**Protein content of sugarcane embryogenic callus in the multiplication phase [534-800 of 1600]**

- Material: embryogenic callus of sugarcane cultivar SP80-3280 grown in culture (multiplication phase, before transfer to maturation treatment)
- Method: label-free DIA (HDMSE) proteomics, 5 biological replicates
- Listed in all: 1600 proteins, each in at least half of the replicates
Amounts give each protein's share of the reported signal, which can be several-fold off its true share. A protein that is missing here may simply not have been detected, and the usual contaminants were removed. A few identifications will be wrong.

534. Sspon.04G0007360-2B hsp70-Hsp90 organizing protein | 540 ppm
535. Sspon.03G0022710-2B eukaryotic translation initiation factor 3 subunit A | 540 ppm
536. Sspon.05G0036910-1D 6,7-dimethyl-8-ribityllumazine synthase | 540 ppm
537. Sspon.01G0055900-1C methyl-CpG-binding domain-containing protein 11 | 540 ppm
538. Sspon.07G0008450-3C alpha/beta-Hydrolases superfamily protein | 540 ppm
539. Sspon.05G0009020-3D Copper methylamine oxidase | 530 ppm
540. Sspon.07G0011420-4D NADP-dependent malic enzyme, chloroplastic | 530 ppm
541. Sspon.06G0021590-1B malate dehydrogenase, chloroplastic | 530 ppm
542. Sspon.03G0024960-1A Plasma membrane-associated cation-binding protein 1 | 530 ppm
543. Sspon.07G0016040-1A actin-97 | 530 ppm
544. Sspon.03G0029260-1B Actin-7 | 530 ppm
545. Sspon.07G0031390-1C PLASMODESMATA CALLOSE-BINDING PROTEIN 2 | 530 ppm
546. Sspon.08G0016410-1A histone H1 | 530 ppm
547. Sspon.07G0003200-2B Nucleosome assembly protein 1 | 530 ppm
548. Sspon.08G0030160-1D histone H3.2 | 530 ppm
549. Sspon.01G0031940-3D actin-3 | 530 ppm
550. Sspon.01G0037080-1B 26S proteasome non-ATPase regulatory subunit 4 | 530 ppm
551. Sspon.03G0007440-3D 40S ribosomal protein S24 | 520 ppm
552. Sspon.02G0013570-1A Protein disulfide isomerase-like 2-3 | 520 ppm
553. Sspon.01G0025920-1A beta-glucosidase 8 | 520 ppm
554. Sspon.05G0019670-1A pyruvate kinase 1, cytosolic | 520 ppm
555. Sspon.07G0015180-1A glutathione S-transferase DHAR2 | 510 ppm
556. Sspon.01G0008640-1A late embryogenesis abundant protein 1 | 510 ppm
557. Sspon.02G0037250-1B triosephosphate isomerase, chloroplastic | 510 ppm
558. Sspon.05G0031040-2D embryonic protein DC-8 | 510 ppm
559. Sspon.04G0026930-2D predicted protein | 510 ppm
560. Sspon.02G0049650-1C ubiquitin-NEDD8-like protein RUB1 | 510 ppm
561. Sspon.03G0027870-1B uridine 5'-monophosphate synthase | 510 ppm
562. Sspon.03G0002250-2C Acidic endochitinase | 510 ppm
563. Sspon.08G0013730-1A ribonucleoside-diphosphate reductase large subunit | 510 ppm
564. Sspon.02G0001640-2C elongation factor 1-beta | 510 ppm
565. Sspon.03G0024550-1T P-loop containing nucleoside triphosphate hydrolase superfamily protein | 500 ppm
566. Sspon.01G0052750-1C 40S ribosomal protein S28 | 500 ppm
567. Sspon.05G0010500-1A glutamate decarboxylase | 500 ppm
568. Sspon.07G0034100-2D 2-alkenal reductase (NADP(+)-dependent)-like | 500 ppm
569. Sspon.07G0006650-3C universal stress protein PHOS32 | 500 ppm
570. Sspon.04G0015990-1A Citrate synthase | 500 ppm
571. Sspon.05G0007780-3D eukaryotic translation initiation factor | 500 ppm
572. Sspon.08G0013100-1P BAG family molecular chaperone regulator 7 | 500 ppm
573. Sspon.08G0003610-4D 60S ribosomal protein L27 | 500 ppm
574. Sspon.01G0036320-2D allene oxide synthase 2 | 500 ppm
575. Sspon.07G0024690-1T late embryogenesis abundant protein EMB564 | 500 ppm
576. Sspon.05G0016310-1A xylanase inhibitor protein 1 | 500 ppm
577. Sspon.05G0020020-1P putative calcium-binding protein CML49 | 500 ppm
578. Sspon.06G0004460-1A Dihydroxy-acid dehydratase chloroplastic | 500 ppm
579. Sspon.04G0014130-1A embryonic protein DC-8 | 490 ppm
580. Sspon.02G0041180-2C V-type proton ATPase subunit G1 | 490 ppm
581. Sspon.01G0009300-1A Sucrose synthase 3 | 490 ppm
582. Sspon.06G0010370-2P adenylate kinase 4 | 490 ppm
583. Sspon.03G0011340-1A UBP1-associated protein 2C | 490 ppm
584. Sspon.04G0035120-1D putative voltage-gated potassium channel subunit beta | 490 ppm
585. Sspon.03G0034420-1B ATP-citrate synthase beta chain protein 1 | 490 ppm
586. Sspon.08G0009020-1A UPF0061 protein azo1574 | 490 ppm
587. Sspon.05G0015870-2B ATP-dependent (S)-NAD(P)H-hydrate dehydratase | 490 ppm
588. Sspon.01G0025470-2B stromal 70 kDa heat shock-related protein, chloroplastic | 490 ppm
589. Sspon.08G0000620-4D DNA-binding protein MNB1B | 490 ppm
590. Sspon.08G0024390-1B proteasome subunit beta type 7-A precursor | 490 ppm
591. Sspon.06G0002990-1A glycine--tRNA ligase, mitochondrial 1 | 480 ppm
592. Sspon.03G0017510-1A GTP-binding protein SAR1A | 480 ppm
593. Sspon.01G0038060-1B hydroxyacylglutathione hydrolase cytoplasmic | 480 ppm
594. Sspon.05G0028860-2C late embryogenesis abundant protein D-34-like | 480 ppm
595. Sspon.08G0014990-2B nucleosome assembly protein 1 | 480 ppm
596. Sspon.05G0036460-1C peroxidase 4-like isoform X3 | 480 ppm
597. Sspon.02G0010680-2P 60S ribosomal protein L7a-1 | 480 ppm
598. Sspon.07G0016970-1A disease resistance protein RGA5-like | 470 ppm
599. Sspon.05G0010080-3C PLAT domain-containing protein 1 | 470 ppm
600. Sspon.01G0011360-3C serine/threonine-protein kinase SAPK1 | 470 ppm
601. Sspon.03G0040280-1C pathogenesis-related protein | 470 ppm
602. Sspon.01G0062210-1D leukotriene A-4 hydrolase homolog | 470 ppm
603. Sspon.04G0014930-1A elongation factor 1-gamma 2 | 470 ppm
604. Sspon.04G0016680-1P pyrophosphate-energized vacuolar membrane proton pump-like | 470 ppm
605. Sspon.08G0005160-3D proteasome subunit beta type-3 | 470 ppm
606. Sspon.03G0034150-1B peroxidase 1 | 470 ppm
607. Sspon.07G0018540-2B probable diaminopimelate decarboxylase, chloroplastic | 470 ppm
608. Sspon.01G0048030-1B alpha-expansin 6 precursor | 470 ppm
609. Sspon.06G0003220-1A 14-3-3-like protein GF14-C | 460 ppm
610. Sspon.05G0010680-1A 26S proteasome non-ATPase regulatory subunit 11 homolog | 460 ppm
611. Sspon.03G0016270-1A tubulin beta-5 chain | 460 ppm
612. Sspon.01G0018700-1A Cell division control protein 48 homolog D | 460 ppm
613. Sspon.04G0015770-2C fumarylacetoacetase | 460 ppm
614. Sspon.01G0029070-1A tubulin alpha-3 chain | 450 ppm
615. Sspon.02G0017190-1A phosphoenolpyruvate/phosphate translocator 1, chloroplastic | 450 ppm
616. Sspon.04G0007950-1P aquaporin PIP2-5 | 450 ppm
617. Sspon.06G0013250-1A GroES-like zinc-binding alcohol dehydrogenase family protein | 450 ppm
618. Sspon.01G0027630-1A tubulin alpha-1 chain | 450 ppm
619. Sspon.03G0042160-1C SKP1-like protein 1A | 450 ppm
620. Sspon.01G0000510-1A basic transcription factor 3 | 450 ppm
621. Sspon.07G0011510-1A Heat shock 70 kDa protein 14 | 450 ppm
622. Sspon.01G0028570-1A aspartate-semialdehyde dehydrogenase | 450 ppm
623. Sspon.03G0020430-2B triosephosphate isomerase, cytosolic | 450 ppm
624. Sspon.01G0021020-2B low-temperature-induced 65 kDa protein | 450 ppm
625. Sspon.02G0040660-1B proteasome subunit beta type 7-A precursor | 440 ppm
626. Sspon.02G0020250-3C CASP-like protein 1D1 | 440 ppm
627. Sspon.06G0003790-1P RHOMBOID-like protein 2 | 440 ppm
628. Sspon.02G0044310-2C purple acid phosphatase 2-like | 440 ppm
629. Sspon.03G0030930-1B Pentatricopeptide (PPR) repeat protein-like | 440 ppm
630. Sspon.04G0005910-3D acetylornithine deacetylase | 440 ppm
631. Sspon.06G0005670-1A NADP-dependent glyceraldehyde-3-phosphate dehydrogenase | 440 ppm
632. Sspon.02G0010980-1A probable glucan endo-1,3-beta-glucosidase A6 | 440 ppm
633. Sspon.06G0015030-2B aminopeptidase P1 | 440 ppm
634. Sspon.03G0024450-2B Aspartate--tRNA ligase 2 cytoplasmic | 440 ppm
635. Sspon.02G0013220-2P alpha-amylase isozyme 3B | 440 ppm
636. Sspon.03G0000100-1A transaldolase 2 | 440 ppm
637. Sspon.05G0002190-1P D-3-phosphoglycerate dehydrogenase 3, chloroplastic | 440 ppm
638. Sspon.05G0009380-4D ATP-dependent 6-phosphofructokinase 2 | 430 ppm
639. Sspon.02G0031930-3C cysteine synthase | 430 ppm
640. Sspon.06G0023950-1P tyrosine--tRNA ligase 1, cytoplasmic | 430 ppm
641. Sspon.04G0013460-1T cinnamoyl-CoA reductase 1 | 430 ppm
642. Sspon.04G0011310-3C TUDOR-SN protein 1 | 430 ppm
643. Sspon.04G0016800-1P Phytosulfokine receptor | 430 ppm
644. Sspon.07G0027630-2D cytochrome b5 | 430 ppm
645. Sspon.05G0016040-1P Alcohol dehydrogenase 1 | 430 ppm
646. Sspon.06G0005130-1A predicted protein | 430 ppm
647. Sspon.03G0014720-1P protein disulfide isomerase-like 2-1 | 420 ppm
648. Sspon.08G0024130-1B ruBisCO large subunit-binding protein subunit beta, chloroplastic | 420 ppm
649. Sspon.04G0009800-1A NAP1-related protein 2 | 420 ppm
650. Sspon.02G0005840-1A probable V-type proton ATPase subunit H | 420 ppm
651. Sspon.08G0000290-1A Protease 2 | 420 ppm
652. Sspon.03G0009670-3D aspartic proteinase oryzasin-1-like | 420 ppm
653. Sspon.01G0048350-1B predicted protein | 420 ppm
654. Sspon.02G0029040-1A Importin subunit beta-1 | 420 ppm
655. Sspon.02G0027100-1A GEM-like protein 5 | 420 ppm
656. Sspon.04G0007370-2D Vacuolar processing enzyme 1 | 420 ppm
657. Sspon.08G0016200-1A 40S ribosomal protein S20 | 420 ppm
658. Sspon.07G0021890-1B Glutamate synthase 2 | 410 ppm
659. Sspon.04G0001730-1A probable steroid-binding protein 3 | 410 ppm
660. Sspon.05G0004840-2B dihydrolipoyllysine-residue succinyltransferase component of 2-oxoglutarate dehydrogenase complex | 410 ppm
661. Sspon.03G0028270-1B selenium-binding protein 1 | 410 ppm
662. Sspon.07G0007320-4D Pi starvation-induced protein | 410 ppm
663. Sspon.01G0028910-2B glucose-6-phosphate isomerase, cytosolic | 410 ppm
664. Sspon.07G0020680-1A 2-alkenal reductase (NADP(+)-dependent)-like | 410 ppm
665. Sspon.05G0024210-1B thioredoxin-like protein CXXS1 | 410 ppm
666. Sspon.04G0005220-1A ATP synthase subunit O, mitochondrial | 410 ppm
667. Sspon.03G0035170-1B importin subunit alpha-1a | 410 ppm
668. Sspon.01G0031750-1A galactokinase | 410 ppm
669. Sspon.04G0023800-1B probable phospholipid hydroperoxide glutathione peroxidase | 410 ppm
670. Sspon.02G0037380-1P ARP protein (REF) | 400 ppm
671. Sspon.05G0015490-1A Aconitate hydratase 3 mitochondrial | 400 ppm
672. Sspon.03G0009210-2P ubiquitin-conjugating enzyme E2 36 | 400 ppm
673. Sspon.05G0001300-1P cysteine protease 1 precursor | 400 ppm
674. Sspon.08G0022630-1B 60S ribosomal protein L19-1 | 400 ppm
675. Sspon.02G0012850-1A glutathione transferase GST 23 | 400 ppm
676. Sspon.02G0034270-1B 40S ribosomal protein S3a | 400 ppm
677. Sspon.06G0032650-1C 40S ribosomal protein S5 | 400 ppm
678. Sspon.02G0038250-1B putative endo-1,3(4)-beta-glucanase 2 | 400 ppm
679. Sspon.01G0004230-2C Multiple organellar RNA editing factor 8, chloroplastic/mitochondrial | 400 ppm
680. Sspon.03G0007740-1P mitochondrial outer membrane protein porin 4 | 400 ppm
681. Sspon.07G0016180-3D PHD finger protein ALFIN-LIKE 7 | 390 ppm
682. Sspon.02G0005080-2P eukaryotic translation initiation factor 2 subunit gamma | 390 ppm
683. Sspon.01G0030300-1A thioredoxin H2-2 | 390 ppm
684. Sspon.02G0011880-3D nuclear transcription factor Y subunit C-6 | 390 ppm
685. Sspon.07G0012950-4D histidine--tRNA ligase, cytoplasmic | 390 ppm
686. Sspon.05G0003860-1A 60S ribosomal protein L3 | 390 ppm
687. Sspon.06G0004770-1A ATP synthase subunit d, mitochondrial | 390 ppm
688. Sspon.06G0020080-1B nuclear transport factor 2 | 390 ppm
689. Sspon.07G0029210-1B Beta-galactosidase 9 | 390 ppm
690. Sspon.04G0014970-2B Dihydrolipoyllysine-residue acetyltransferase component 2 of pyruvate dehydrogenase complex mitochondrial | 390 ppm
691. Sspon.01G0029440-1A inosine-5'-monophosphate dehydrogenase | 380 ppm
692. Sspon.07G0001370-3D ADP glucose pyrophosphorylase2 | 380 ppm
693. Sspon.02G0009080-1A 3-dehydroquinate synthase, chloroplastic | 380 ppm
694. Sspon.08G0026320-1C GTP-binding nuclear protein Ran-3 | 380 ppm
695. Sspon.06G0019680-2D aminoacylase-1 | 380 ppm
696. Sspon.08G0005280-1A heterogeneous nuclear ribonucleoprotein 1 | 380 ppm
697. Sspon.06G0002200-3C Pumilio homolog 5 | 380 ppm
698. Sspon.03G0022570-1A acyl transferase 9 | 380 ppm
699. Sspon.02G0037480-2C formate--tetrahydrofolate ligase | 380 ppm
700. Sspon.08G0022540-3D sucrose synthase 1 | 380 ppm
701. Sspon.02G0030070-1A adenine phosphoribosyltransferase 1 | 380 ppm
702. Sspon.02G0008920-1A Thioredoxin superfamily protein | 380 ppm
703. Sspon.02G0053710-2D 26S proteasome non-ATPase regulatory subunit 11 homolog | 380 ppm
704. Sspon.07G0003260-2B putative aldehyde dehydrogenase MIS1 | 370 ppm
705. Sspon.04G0001930-2D splicing factor, arginine/serine-rich 7 | 370 ppm
706. Sspon.02G0000970-2B Alpha-galactosidase 3 | 370 ppm
707. Sspon.07G0005790-3D pyruvate decarboxylase 1 | 370 ppm
708. Sspon.03G0007240-1A oil body-associated protein 2B | 370 ppm
709. Sspon.04G0002070-1A Lysine-ketoglutarate reductase/saccharopine dehydrogenase1 | 370 ppm
710. Sspon.03G0014720-1A protein disulfide isomerase-like 2-2 | 370 ppm
711. Sspon.01G0051840-2P Oxysterol-binding protein-related protein 3B | 370 ppm
712. Sspon.08G0003790-3C putative alpha-glucosidase | 370 ppm
713. Sspon.02G0013720-3D phospholipid:diacylglycerol acyltransferase 1 | 370 ppm
714. Sspon.05G0002120-1A probable UDP-arabinopyranose mutase 2 isoform X1 | 370 ppm
715. Sspon.02G0026790-1A xylanase inhibitor protein 1 | 370 ppm
716. Sspon.03G0005630-3C lysosomal Pro-X carboxypeptidase | 360 ppm
717. Sspon.05G0001560-1A Leucine--tRNA ligase, cytoplasmic | 360 ppm
718. Sspon.01G0022000-2B Peroxidase 56 | 360 ppm
719. Sspon.02G0040370-1B hypothetical protein EJB05_26816, partial | 360 ppm
720. Sspon.04G0013020-1A Peroxisomal fatty acid beta-oxidation multifunctional protein | 360 ppm
721. Sspon.08G0000450-3C putative 4-hydroxy-4-methyl-2-oxoglutarate aldolase 2 | 360 ppm
722. Sspon.04G0002100-2B Lysine-ketoglutarate reductase/saccharopine dehydrogenase1 | 360 ppm
723. Sspon.01G0027970-2D alcohol dehydrogenase 1 isoform X1 | 360 ppm
724. Sspon.01G0013330-1A Glutathione S-transferase U17 | 360 ppm
725. Sspon.07G0019530-2B probable L-ascorbate peroxidase 6, chloroplastic/mitochondrial | 360 ppm
726. Sspon.01G0026140-2B succinate dehydrogenase subunit 5, mitochondrial | 360 ppm
727. Sspon.07G0004740-1A universal stress protein PHOS32 | 360 ppm
728. Sspon.03G0016300-1A Pentatricopeptide repeat-containing protein | 360 ppm
729. Sspon.05G0021990-3D glutamine synthetase, chloroplastic | 360 ppm
730. Sspon.03G0014720-3C protein disulfide isomerase-like 2-2 | 350 ppm
731. Sspon.02G0018440-2B protein SRC2 homolog | 350 ppm
732. Sspon.02G0057890-1D eukaryotic translation initiation factor 3 subunit I | 350 ppm
733. Sspon.03G0004220-1A cysteine proteinase inhibitor | 350 ppm
734. Sspon.07G0030550-1C glutamate-1-semialdehyde 2,1-aminomutase, chloroplastic | 350 ppm
735. Sspon.07G0010060-1T ran-binding protein 1 | 350 ppm
736. Sspon.01G0008890-2B 2,3-bisphosphoglycerate-independent phosphoglycerate mutase-like | 350 ppm
737. Sspon.04G0021660-3D 26S proteasome non-ATPase regulatory subunit 12 homolog A | 350 ppm
738. Sspon.07G0001660-1A T-complex protein 1 subunit theta | 350 ppm
739. Sspon.01G0028270-1P stem-specific protein TSJT1-like | 350 ppm
740. Sspon.07G0017060-1A 2-isopropylmalate synthase B | 350 ppm
741. Sspon.03G0013810-1A NADH-cytochrome b5 reductase-like protein | 350 ppm
742. Sspon.03G0044930-1D cell division cycle 5-like protein | 340 ppm
743. Sspon.05G0020530-1T long chain acyl-CoA synthetase 8 | 340 ppm
744. Sspon.02G0028680-1A probable prefoldin subunit 3 | 340 ppm
745. Sspon.02G0016080-1A ribosomal protein L35A | 340 ppm
746. Sspon.06G0003940-1A probable L-ascorbate peroxidase 4, peroxisomal | 340 ppm
747. Sspon.03G0017910-1A cysteine synthase-like | 340 ppm
748. Sspon.02G0006910-3C Protein TPX2 | 340 ppm, detected in 4 of 5
749. Sspon.01G0008600-1A 14 kDa zinc-binding protein | 340 ppm
750. Sspon.03G0016970-2B peroxiredoxin-2F, mitochondrial | 340 ppm
751. Sspon.02G0045790-1B glycine-rich RNA binding protein | 340 ppm
752. Sspon.04G0000020-1A thioredoxin reductase NTRB | 340 ppm
753. Sspon.02G0031900-1A copper transport protein ATX1 | 340 ppm
754. Sspon.04G0015920-4D Tubulin binding cofactor C domain-containing protein | 340 ppm
755. Sspon.01G0026700-3D SWIB/MDM2 domain containing protein | 340 ppm
756. Sspon.08G0007750-2B peroxidase P7 | 330 ppm
757. Sspon.03G0002980-1A triosephosphate isomerase, cytosolic | 330 ppm
758. Sspon.07G0010050-1P ERBB-3 BINDING PROTEIN 1 | 330 ppm
759. Sspon.05G0033160-1C 60S acidic ribosomal protein P2A | 330 ppm
760. Sspon.01G0037280-2C V-type proton ATPase subunit a3 | 330 ppm
761. Sspon.02G0010620-1P Pyruvate dehydrogenase E1 component subunit beta-1, mitochondrial | 330 ppm
762. Sspon.01G0042430-1B methylenetetrahydrofolate reductase 1 | 330 ppm
763. Sspon.01G0023340-1A protein Z | 330 ppm
764. Sspon.01G0049620-1P UDP-glucose 6-dehydrogenase 5 | 330 ppm
765. Sspon.08G0014030-1A Proline iminopeptidase | 330 ppm
766. Sspon.04G0018470-1A Eukaryotic initiation factor 4A-6 | 330 ppm
767. Sspon.02G0029310-2B probable inactive purple acid phosphatase 1 | 330 ppm
768. Sspon.03G0009270-1A universal stress protein A-like protein | 330 ppm
769. Sspon.01G0001060-2B T-complex protein 1 subunit delta | 330 ppm
770. Sspon.02G0026030-1A eukaryotic translation initiation factor 5A-1/2 | 330 ppm
771. Sspon.04G0025250-1P glutathionine S-transferase | 330 ppm
772. Sspon.06G0012470-1A succinate dehydrogenase [ubiquinone] iron-sulfur subunit 1, mitochondrial isoform X1 | 330 ppm
773. Sspon.04G0002980-1A protein EXORDIUM | 330 ppm
774. Sspon.07G0009150-2B Lichenase-2 | 320 ppm
775. Sspon.06G0012450-1A Programmed cell death protein 4 | 320 ppm
776. Sspon.01G0003180-1A DEAD-box ATP-dependent RNA helicase 38 | 320 ppm
777. Sspon.04G0017180-4D V-type proton ATPase catalytic subunit A | 320 ppm
778. Sspon.06G0012570-1A eukaryotic translation initiation factor 3 subunit G | 320 ppm
779. Sspon.01G0026910-1A exportin-2 | 320 ppm
780. Sspon.02G0013220-2B alpha-amylase isozyme 3D | 320 ppm
781. Sspon.07G0018180-1A phospholipid transfer protein 1 | 320 ppm
782. Sspon.06G0015030-1A aminopeptidase P1 | 320 ppm
783. Sspon.03G0017910-1P cysteine synthase-like | 320 ppm
784. Sspon.06G0024720-1B protein mago nashi homolog | 320 ppm
785. Sspon.02G0033350-1B gamma carbonic anhydrase 2, mitochondrial | 320 ppm
786. Sspon.04G0002780-1A presequence protease 1, chloroplastic/mitochondrial | 320 ppm
787. Sspon.03G0001400-4D Linoleate 9S-lipoxygenase 2 | 320 ppm
788. Sspon.03G0010240-1A GTP-binding nuclear protein Ran-3 | 320 ppm
789. Sspon.08G0025750-1C Glyceraldehyde-3-phosphate dehydrogenase GAPCP1 chloroplastic | 320 ppm
790. Sspon.01G0007650-1A Beta-hexosaminidase 2 | 320 ppm
791. Sspon.05G0027020-1P eukaryotic peptide chain release factor GTP-binding subunit ERF3A | 320 ppm
792. Sspon.04G0014500-1A aspartate aminotransferase | 320 ppm
793. Sspon.08G0013010-1A homogentisate 1,2-dioxygenase | 320 ppm
794. Sspon.01G0048160-1P 40S ribosomal protein S23 | 310 ppm
795. Sspon.06G0006230-1A uncharacterized protein LOC8075383 | 310 ppm
796. Sspon.06G0010910-1A stomatin-like protein 2, mitochondrial | 310 ppm
797. Sspon.03G0035820-1B 60S ribosomal protein L26-1 | 310 ppm
798. Sspon.04G0027390-2C KH domain-containing protein | 310 ppm
799. Sspon.01G0026700-1P SWIB/MDM2 domain containing protein | 310 ppm
800. Sspon.05G0020680-3P probable apyrase 3 | 310 ppm